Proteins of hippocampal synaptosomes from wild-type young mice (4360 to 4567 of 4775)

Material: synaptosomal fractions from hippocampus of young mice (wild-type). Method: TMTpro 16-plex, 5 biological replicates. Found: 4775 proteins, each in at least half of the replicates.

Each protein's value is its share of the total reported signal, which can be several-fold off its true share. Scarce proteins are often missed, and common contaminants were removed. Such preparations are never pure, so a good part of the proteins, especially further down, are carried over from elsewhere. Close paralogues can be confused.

| rank | gene | protein name | share (ppm) | annotated in |
| --- | --- | --- | --- | --- |
| 4360 | Maged1 | Melanoma-associated antigen D1 | 9.2 | nucleus and cytoplasm |
| 4361 | Kcnip3 | Calsenilin | 9.2 | cytoplasm and cell membrane |
| 4362 | Snupn | Snurportin-1 | 9.2 | nucleus and cytoplasm |
| 4363 | Isca1 | Iron-sulfur cluster assembly 1 homolog, mitochondrial | 9.2 | mitochondrion |
| 4364 | Atp11c | Phospholipid-transporting ATPase 11C | 9.1 | cell membrane and endoplasmic reticulum |
| 4365 | Anln | Anillin | 9.1 | nucleus and cytoplasm |
| 4366 | Ythdf3 | YTH domain-containing family protein 3 | 9.1 | cytoplasm and cytosol |
| 4367 | Dtd2 | D-aminoacyl-tRNA deacylase 2 | 9 | cytoplasm |
| 4368 | Ulk2 | Serine/threonine-protein kinase ULK2 | 9 | cytoplasmic vesicle membrane |
| 4369 | Msto1 | Protein misato homolog 1 | 9 | mitochondrion and cytoplasm |
| 4370 | Gucy1a1 | Guanylate cyclase soluble subunit alpha-1 | 9 | cytoplasm |
| 4371 | Ubxn2b | UBX domain-containing protein 2B | 9 | nucleus and cytoplasm |
| 4372 | Eif2d | Eukaryotic translation initiation factor 2D | 9 | cytoplasm |
| 4373 | Dcaf8 | DDB1- and CUL4-associated factor 8 | 8.9 | nucleus and cytoplasm |
| 4374 | Fbxo3 | F-box only protein 3 | 8.9 | nucleus |
| 4375 | Fgfr3 | Fibroblast growth factor receptor 3 | 8.9 | cell membrane and cytoplasmic vesicle |
| 4376 | Cdh12 | Cadherin-12 | 8.9 | cell membrane |
| 4377 | Nexn | Nexilin | 8.9 | cytoplasm and cytoskeleton |
| 4378 | Cpeb4/Cpeb3 | Cytoplasmic polyadenylation element-binding protein 4 | 8.9 | cytoplasm and cell projection |
| 4379 | Pvalb | Parvalbumin alpha | 8.9 |  |
| 4380 | Lyplal1 | Lysophospholipase-like protein 1 | 8.9 | cytoplasm and cytosol |
| 4381 | Zng1 | Zinc-regulated GTPase metalloprotein activator 1 | 8.8 | nucleus |
| 4382 | Exosc9 | Exosome complex component RRP45 | 8.8 | cytoplasm and nucleus |
| 4383 | Tmem240 | Transmembrane protein 240 | 8.8 | synapse and cell membrane |
| 4384 | Bles03 | UPF0696 protein C11orf68 homolog | 8.8 |  |
| 4385 | Nsun2 | RNA cytosine C(5)-methyltransferase NSUN2 | 8.8 | nucleus and nucleolus |
| 4386 | Nalf1 | NALCN channel auxiliary factor 1 | 8.8 | cell membrane |
| 4387 | Larp4b | La-related protein 4B | 8.8 | cytoplasm and cytosol |
| 4388 | Rusc2 | AP-4 complex accessory subunit RUSC2 | 8.7 | cytoplasm and cytosol |
| 4389 | Smg7 | Nonsense-mediated mRNA decay factor SMG7 | 8.7 | cytoplasm and nucleus |
| 4390 | Micu2 | Calcium uptake protein 2, mitochondrial | 8.7 | mitochondrion |
| 4391 | Ppip5k2 | Inositol hexakisphosphate and diphosphoinositol-pentakisphosphate kinase 2 | 8.7 | cytoplasm and cytosol |
| 4392 | Mtg1 | Mitochondrial ribosome-associated GTPase 1 | 8.7 | mitochondrion |
| 4393 | Stau2 | Double-stranded RNA-binding protein Staufen homolog 2 | 8.7 | cytoplasm and nucleus |
| 4394 | B3gat1 | Galactosylgalactosylxylosylprotein 3-beta-glucuronosyltransferase 1 | 8.7 | Golgi and secreted |
| 4395 | Naa30 | N-alpha-acetyltransferase 30 | 8.6 | cytoplasm and nucleus |
| 4396 | Pdzrn3 | E3 ubiquitin-protein ligase PDZRN3 | 8.6 | synapse and cytoplasm |
| 4397 | Ebag9 | Receptor-binding cancer antigen expressed on SiSo cells | 8.6 | Golgi |
| 4398 | Mrpl22 | Large ribosomal subunit protein uL22m | 8.6 | mitochondrion |
| 4399 | Lias | Lipoyl synthase, mitochondrial | 8.6 | mitochondrion |
| 4400 | Mtm1 | Myotubularin | 8.5 | cytoplasm and cell membrane |
| 4401 | Arih2 | E3 ubiquitin-protein ligase ARIH2 | 8.5 | nucleus and cytoplasm |
| 4402 | Stk38 | Serine/threonine-protein kinase 38 | 8.4 | nucleus and cytoplasm |
| 4403 | Mapk7 | Mitogen-activated protein kinase 7 | 8.4 | cytoplasm and nucleus |
| 4404 | Atxn3 | Ataxin-3 | 8.4 | nucleus and lysosome |
| 4405 | Hmgcr | 3-hydroxy-3-methylglutaryl-coenzyme A reductase | 8.4 | endoplasmic reticulum and peroxisome |
| 4406 | Pja2 | E3 ubiquitin-protein ligase Praja-2 | 8.4 | cytoplasm and cell membrane |
| 4407 | Retreg1 | Reticulophagy regulator 1 | 8.4 | Golgi and endoplasmic reticulum |
| 4408 | Sh3bgrl2 | SH3 domain-binding glutamic acid-rich-like protein 2 | 8.4 | nucleus |
| 4409 | Vezt | Vezatin | 8.3 | cell membrane and cell projection |
| 4410 | Rad23a | UV excision repair protein RAD23 homolog A | 8.3 | nucleus |
| 4411 | Ubqln4 | Ubiquilin-4 | 8.3 | nucleus and cytoplasm |
| 4412 | Srsf3 | Serine/arginine-rich splicing factor 3 | 8.3 | nucleus and cytoplasm |
| 4413 | Pcp4 | Calmodulin regulator protein PCP4 | 8.3 |  |
| 4414 | Parg | Poly(ADP-ribose) glycohydrolase | 8.3 | nucleus |
| 4415 | Pla2g15 | Lysosomal phospholipase A and acyltransferase | 8.3 | secreted and lysosome |
| 4416 | Ndufaf5 | Arginine-hydroxylase NDUFAF5, mitochondrial | 8.3 | mitochondrion |
| 4417 | Vstm2b | V-set and transmembrane domain-containing protein 2B | 8.2 | membrane |
| 4418 | Fbxo42 | F-box only protein 42 | 8.2 |  |
| 4419 | Ece1 | Endothelin-converting enzyme 1 | 8.2 | cell membrane |
| 4420 | Hspa14 | Heat shock 70 kDa protein 14 | 8.2 | cytoplasm and cytosol |
| 4421 | Mthfd2l | Bifunctional methylenetetrahydrofolate dehydrogenase/cyclohydrolase 2, mitochondrial | 8.1 | mitochondrion |
| 4422 | Ano10 | Anoctamin-10 | 8.1 | cell membrane |
| 4423 | Iah1 | Isoamyl acetate-hydrolyzing esterase 1 homolog | 8.1 |  |
| 4424 | Dhx57 | Putative ATP-dependent RNA helicase DHX57 | 8.1 |  |
| 4425 | Abhd17c/Abhd17a | Alpha/beta hydrolase domain-containing protein 17C | 8.1 | recycling endosome membrane and cell projection |
| 4426 | Tmem59 | Transmembrane protein 59 | 8.1 | late endosome membrane and lysosome |
| 4427 | Gas6 | Growth arrest-specific protein 6 | 8.1 | secreted |
| 4428 | Dzank1 | Double zinc ribbon and ankyrin repeat-containing protein 1 | 8.1 | cytoplasm and cytoskeleton |
| 4429 | Cntn5 | Contactin-5 | 8.1 | cell membrane |
| 4430 | Bcam | Basal cell adhesion molecule | 8.1 | cell membrane |
| 4431 | Ntsr2 | Neurotensin receptor type 2 | 8.1 | cell membrane |
| 4432 | Decr2 | Peroxisomal 2,4-dienoyl-CoA reductase [(3E)-enoyl-CoA-producing] | 8 | peroxisome |
| 4433 | Abcc1 | Multidrug resistance-associated protein 1 | 8 | cell membrane and basolateral cell membrane |
| 4434 | Nek9 | Serine/threonine-protein kinase Nek9 | 8 | cytoplasm and nucleus |
| 4435 | Tbc1d22a | TBC1 domain family member 22A | 8 |  |
| 4436 | Nmd3 | 60S ribosomal export protein NMD3 | 7.9 | cytoplasm and nucleus |
| 4437 | Tbcel | Tubulin-specific chaperone cofactor E-like protein | 7.9 | cytoplasm and cytoskeleton |
| 4438 | Anpep | Aminopeptidase N | 7.9 | cell membrane |
| 4439 | Plpp4 | Phospholipid phosphatase 4 | 7.9 | membrane |
| 4440 | Ptpdc1 | Protein tyrosine phosphatase domain-containing protein 1 | 7.9 |  |
| 4441 | Casc3 | Protein CASC3 | 7.9 | cytoplasm and perinuclear region |
| 4442 | Ctc1 | CST complex subunit CTC1 | 7.9 | nucleus and chromosome |
| 4443 | Ctsl | Procathepsin L | 7.9 | lysosome and apical cell membrane |
| 4444 | Unc45a | Protein unc-45 homolog A | 7.9 | cytoplasm and perinuclear region |
| 4445 | Snx17 | Sorting nexin-17 | 7.8 | cytoplasm and early endosome |
| 4446 | Dzip3 | E3 ubiquitin-protein ligase DZIP3 | 7.8 | cytoplasm |
| 4447 | Vma22 | Vacuolar ATPase assembly protein VMA22 | 7.8 | endosome and lysosome |
| 4448 | Ctsc | Dipeptidyl peptidase 1 | 7.8 | lysosome |
| 4449 | Suco | SUN domain-containing ossification factor | 7.8 | rough endoplasmic reticulum membrane |
| 4450 | Ago3 | Protein argonaute-3 | 7.8 | cytoplasm and p-body |
| 4451 | Bcl2l1 | Bcl-2-like protein 1 | 7.8 | mitochondrion and nucleus |
| 4452 | Pex3 | Peroxisomal biogenesis factor 3 | 7.8 | peroxisome |
| 4453 | Golim4 | Golgi integral membrane protein 4 | 7.8 | Golgi and endosome membrane |
| 4454 | Slc29a1 | Equilibrative nucleoside transporter 1 | 7.8 | basolateral cell membrane and apical cell membrane |
| 4455 | Drp2 | Dystrophin-related protein 2 | 7.7 | postsynaptic density and cell projection |
| 4456 | Ube2e1/Ube2e2 | Ubiquitin-conjugating enzyme E2 E1 | 7.7 | nucleus |
| 4457 | Mipep | Mitochondrial intermediate peptidase | 7.7 | mitochondrion |
| 4458 | Wdr35 | WD repeat-containing protein 35 | 7.7 | cytoplasm and cytoskeleton |
| 4459 | Acan | Aggrecan core protein | 7.7 | secreted and extracellular space |
| 4460 | Megf8 | Multiple epidermal growth factor-like domains protein 8 | 7.7 | membrane |
| 4461 | Parva | Alpha-parvin | 7.6 | cell junction and focal adhesion |
| 4462 | Tmem74 | Transmembrane protein 74 | 7.6 | lysosome and cytoplasmic vesicle |
| 4463 | Lrch3 | DISP complex protein LRCH3 | 7.6 | cytoplasm |
| 4464 | Fkbp2 | Peptidyl-prolyl cis-trans isomerase FKBP2 | 7.6 | endoplasmic reticulum |
| 4465 | Gatm | Glycine amidinotransferase, mitochondrial | 7.6 | mitochondrion |
| 4466 | Agrn | Agrin | 7.6 | synapse and cell membrane |
| 4467 | Camta2 | Calmodulin-binding transcription activator 2 | 7.6 | nucleus |
| 4468 | Pir | Pirin | 7.6 | nucleus and cytoplasm |
| 4469 | Mpzl1 | Myelin protein zero-like protein 1 | 7.6 | membrane |
| 4470 | Radil | Ras-associating and dilute domain-containing protein | 7.6 |  |
| 4471 | Txndc9 | Thioredoxin domain-containing protein 9 | 7.6 | cytoplasm and nucleus |
| 4472 | Tmem120a | Transmembrane protein 120A | 7.5 | cell membrane and nucleus |
| 4473 | Ciao3 | Cytosolic iron-sulfur assembly component 3 | 7.5 |  |
| 4474 | Gfra2 | GDNF family receptor alpha-2 | 7.5 | cell membrane |
| 4475 | Nagk | N-acetyl-D-glucosamine kinase | 7.5 |  |
| 4476 | Atp6v0a2 | V-type proton ATPase 116 kDa subunit a 2 | 7.5 | cell membrane and endosome membrane |
| 4477 | Dnajc2 | DnaJ homolog subfamily C member 2 | 7.5 | nucleus and cytoplasm |
| 4478 | Ubr1 | E3 ubiquitin-protein ligase UBR1 | 7.4 | cytoplasm and cytosol |
| 4479 | Fam20b | Glycosaminoglycan xylosylkinase | 7.4 | Golgi |
| 4480 | Shb | SH2 domain-containing adapter protein B | 7.3 | cytoplasm and cell membrane |
| 4481 | Eif4a3 | Eukaryotic initiation factor 4A-III | 7.3 | nucleus and cytoplasm |
| 4482 | Rnf157 | E3 ubiquitin ligase Rnf157 | 7.3 | cytoplasm |
| 4483 | Mttp | Microsomal triglyceride transfer protein large subunit | 7.3 | endoplasmic reticulum and Golgi |
| 4484 | Sulf2 | Extracellular sulfatase Sulf-2 | 7.3 | endoplasmic reticulum and Golgi |
| 4485 | Birc2 | Baculoviral IAP repeat-containing protein 2 | 7.3 | cytoplasm and nucleus |
| 4486 | Srrt | Serrate RNA effector molecule homolog | 7.3 | nucleus and nucleoplasm |
| 4487 | Spats2 | Spermatogenesis-associated serine-rich protein 2 | 7.2 | cytoplasm |
| 4488 | Hcfc1 | Host cell factor 1 | 7.1 | nucleus and cytoplasm |
| 4489 | Lsm11 | U7 snRNA-associated Sm-like protein LSm11 | 7.1 | nucleus |
| 4490 | Ust | Uronyl 2-sulfotransferase | 7.1 | Golgi |
| 4491 | Galt | Galactose-1-phosphate uridylyltransferase | 7.1 |  |
| 4492 | Cyp4f3 | Cytochrome P450 4F3 | 7.1 | endoplasmic reticulum and microsome membrane |
| 4493 | Dixdc1 | Dixin | 7.1 | cell junction and focal adhesion |
| 4494 | Galnt1 | Polypeptide N-acetylgalactosaminyltransferase 1 | 7.1 | Golgi and secreted |
| 4495 | Elp2 | Elongator complex protein 2 | 7.1 | cytoplasm and nucleus |
| 4496 | Sh3bp4 | SH3 domain-binding protein 4 | 7 | membrane and clathrin-coated pit |
| 4497 | Ipcef1 | Interactor protein for cytohesin exchange factors 1 | 7 | cytoplasm and cell membrane |
| 4498 | Ccdc186 | Coiled-coil domain-containing protein 186 | 7 |  |
| 4499 | Dapk3 | Death-associated protein kinase 3 | 7 | nucleus and pml body |
| 4500 | Prkci | Protein kinase C iota type | 7 | cytoplasm and membrane |
| 4501 | Traf3ip1 | TRAF3-interacting protein 1 | 7 | cytoplasm and cytoskeleton |
| 4502 | Nyap2 | Neuronal tyrosine-phosphorylated phosphoinositide-3-kinase adapter 2 | 7 |  |
| 4503 | Ift22 | Intraflagellar transport protein 22 homolog | 7 | cell projection and cilium |
| 4504 | Aagab | Alpha- and gamma-adaptin-binding protein p34 | 6.9 | cytoplasm and cytosol |
| 4505 | Synj2 | Synaptojanin-2 | 6.9 | cytoplasm and cell membrane |
| 4506 | Commd5 | COMM domain-containing protein 5 | 6.9 | nucleus and cytoplasm |
| 4507 | Rtf1 | RNA polymerase-associated protein RTF1 homolog | 6.9 | nucleus and nucleoplasm |
| 4508 | Rspry1 | RING finger and SPRY domain-containing protein 1 | 6.9 | secreted |
| 4509 | Lrch2 | Leucine-rich repeat and calponin homology domain-containing protein 2 | 6.9 |  |
| 4510 | Prag1 | Inactive tyrosine-protein kinase PRAG1 | 6.9 | cytoplasm and nucleus |
| 4511 | Cenpe | Centromere-associated protein E | 6.9 | cytoplasm and cytoskeleton |
| 4512 | Tvp23b | Golgi apparatus membrane protein TVP23 homolog B | 6.9 | membrane |
| 4513 | Orai3 | Protein orai-3 | 6.9 | cell membrane |
| 4514 | Chrnb2 | Neuronal acetylcholine receptor subunit beta-2 | 6.9 | synaptic cell membrane and cell membrane |
| 4515 | Slc15a4 | Solute carrier family 15 member 4 | 6.9 | lysosome and endosome membrane |
| 4516 | Unc13b | Protein unc-13 homolog B | 6.9 | cytoplasm and membrane |
| 4517 | Ubac1 | Ubiquitin-associated domain-containing protein 1 | 6.8 | cytoplasm |
| 4518 | Slc4a2 | Anion exchange protein 2 | 6.8 | apical cell membrane and basolateral cell membrane |
| 4519 | Ssr4 | Translocon-associated protein subunit delta | 6.8 | endoplasmic reticulum |
| 4520 | Armh3 | Armadillo-like helical domain-containing protein 3 | 6.8 | Golgi and cytoplasm |
| 4521 | Igbp1 | Immunoglobulin-binding protein 1 | 6.8 | cytoplasm |
| 4522 | Wls | Protein wntless homolog | 6.7 | Golgi and cytoplasmic vesicle membrane |
| 4523 | Rbck1 | RanBP-type and C3HC4-type zinc finger-containing protein 1 | 6.7 |  |
| 4524 | Slc2a6 | Solute carrier family 2, facilitated glucose transporter member 6 | 6.7 | lysosome |
| 4525 | Tmem229a | Transmembrane protein 229A | 6.7 | membrane |
| 4526 | Stxbp4 | Syntaxin-binding protein 4 | 6.7 | cytoplasm |
| 4527 | Elapor1 | Endosome/lysosome-associated apoptosis and autophagy regulator 1 | 6.6 | cell membrane and late endosome membrane |
| 4528 | Fuom | Fucose mutarotase | 6.6 |  |
| 4529 | Man2a2 | Alpha-mannosidase 2x | 6.6 | Golgi |
| 4530 | Psme3 | Proteasome activator complex subunit 3 | 6.6 | nucleus and cytoplasm |
| 4531 | Nudt19 | Acyl-coenzyme A diphosphatase NUDT19 | 6.6 | peroxisome |
| 4532 | Ankrd13d | Ankyrin repeat domain-containing protein 13D | 6.6 | cell membrane and late endosome |
| 4533 | Ptpn6 | Tyrosine-protein phosphatase non-receptor type 6 | 6.5 | cytoplasm and nucleus |
| 4534 | Edem3 | ER degradation-enhancing alpha-mannosidase-like protein 3 | 6.5 | endoplasmic reticulum |
| 4535 | Gpr107 | Protein GPR107 | 6.5 | cell membrane and Golgi |
| 4536 | Ptrh1 | Probable peptidyl-tRNA hydrolase | 6.5 |  |
| 4537 | Fam110b | Protein FAM110B | 6.5 | cytoplasm and cytoskeleton |
| 4538 | Nubpl | Iron-sulfur cluster transfer protein NUBPL | 6.4 | mitochondrion |
| 4539 | Arhgef40 | Rho guanine nucleotide exchange factor 40 | 6.4 | cytoplasm |
| 4540 | Mlip | Muscular LMNA-interacting protein | 6.4 | nucleus and pml body |
| 4541 | Sytl5 | Synaptotagmin-like protein 5 | 6.4 | membrane |
| 4542 | Dchs1 | Protocadherin-16 | 6.4 | cell membrane |
| 4543 | Slc27a2 | Long-chain fatty acid transport protein 2 | 6.4 | endoplasmic reticulum and peroxisome |
| 4544 | Rab28 | Ras-related protein Rab-28 | 6.4 | cell membrane and cytoplasm |
| 4545 | Cbln2 | Cerebellin-2 | 6.4 | secreted |
| 4546 | Dok6 | Docking protein 6 | 6.4 |  |
| 4547 | Stk4 | Serine/threonine-protein kinase 4 | 6.4 | cytoplasm and nucleus |
| 4548 | Tgoln2 | Trans-Golgi network integral membrane protein 2 | 6.3 | cell membrane and Golgi |
| 4549 | Sephs1 | Selenide, water dikinase 1 | 6.3 | cell membrane and nucleus |
| 4550 | Smg6 | Telomerase-binding protein EST1A | 6.3 | nucleus and nucleolus |
| 4551 | Ddx28 | Probable ATP-dependent RNA helicase DDX28 | 6.3 | nucleus and mitochondrion |
| 4552 | Hdhd5 | Haloacid dehalogenase-like hydrolase domain-containing 5 | 6.3 |  |
| 4553 | Ccdc85a | Coiled-coil domain-containing protein 85A | 6.3 | cell junction and adherens junction |
| 4554 | Kbtbd3 | Kelch repeat and BTB domain-containing protein 3 | 6.3 |  |
| 4555 | Khnyn | Protein KHNYN | 6.3 |  |
| 4556 | Ube2j2 | Ubiquitin-conjugating enzyme E2 J2 | 6.3 | endoplasmic reticulum |
| 4557 | Lemd2 | LEM domain-containing protein 2 | 6.3 | nucleus and cytoplasm |
| 4558 | Tmem165 | Putative divalent cation/proton antiporter TMEM165 | 6.2 | Golgi |
| 4559 | Rnf123 | E3 ubiquitin-protein ligase RNF123 | 6.2 | cytoplasm |
| 4560 | Fam163b | Protein FAM163B | 6.2 | membrane |
| 4561 | Ldhd | Probable D-lactate dehydrogenase, mitochondrial | 6.1 | mitochondrion |
| 4562 | Arap1 | Arf-GAP with Rho-GAP domain, ANK repeat and PH domain-containing protein 1 | 6.1 | cytoplasm and Golgi |
| 4563 | Slc45a1 | Proton-associated sugar transporter A | 6.1 | membrane |
| 4564 | Nudt10 | Diphosphoinositol polyphosphate phosphohydrolase 3-alpha | 6.1 | cytoplasm |
| 4565 | Ltn1 | E3 ubiquitin-protein ligase listerin | 6.1 | cytoplasm and cytosol |
| 4566 | Ccsap | Centriole, cilia and spindle-associated protein | 6.1 | cytoplasm and cytoskeleton |
| 4567 | Sstr2 | Somatostatin receptor type 2 | 6.1 | cell membrane and cytoplasm |